Title: TCDM_04320 (DRBM domain-containing protein), Trypanosoma cruzi [V5B1R9]

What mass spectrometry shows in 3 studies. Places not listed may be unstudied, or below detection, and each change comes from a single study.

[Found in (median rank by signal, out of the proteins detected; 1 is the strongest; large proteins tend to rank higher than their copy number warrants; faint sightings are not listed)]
cultured cells — #1300 of 3200 (3 studies, 750 to 1500)
cultured cells (Trypanosoma cruzi with Rattus norvegicus) — #1700 of 3100 (1 study)

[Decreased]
metacyclic trypomastigotes vs epimastigotes [Trypanosoma cruzi Sylvio X10 metacyclic trypomastigotes purified from culture vs Trypanosoma cruzi Sylvio X10 epimastigotes from axenic culture]: 1.4x (n=4)
amastigotes vs epimastigotes [Trypanosoma cruzi Sylvio X10 amastigotes purified from infected H9-C2 cardiomyocyte cultures vs Trypanosoma cruzi Sylvio X10 epimastigotes from axenic culture]: 1.4x (n=4)